## SCO4920 (DeoR-family transcriptional regulator), Streptomyces coelicolor

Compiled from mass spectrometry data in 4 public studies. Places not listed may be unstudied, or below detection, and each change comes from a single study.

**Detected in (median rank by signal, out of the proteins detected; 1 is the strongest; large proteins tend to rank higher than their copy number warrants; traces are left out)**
• cultured cells; #480 of 1900 (4 studies, 200 to 1000)

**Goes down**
• M1152 vs M145 at 33 h after inoculation, in mycelium of Streptomyces coelicolor M1152 from batch fermentations vs mycelium of Streptomyces coelicolor M145 from batch fermentations: 3.1x (n=3)
• strain 2H1I vs wild type, in Streptomyces coelicolor colonies grown on SFM agar: 7.8x (n=3)
• strain 8H1B vs wild type, in Streptomyces coelicolor colonies grown on SFM agar: 4x (n=3)
• strain 9H1A vs wild type, in Streptomyces coelicolor colonies grown on SFM agar: 18x (n=3)
• strain 9H1B vs wild type, in Streptomyces coelicolor colonies grown on SFM agar: 3.9x (n=3)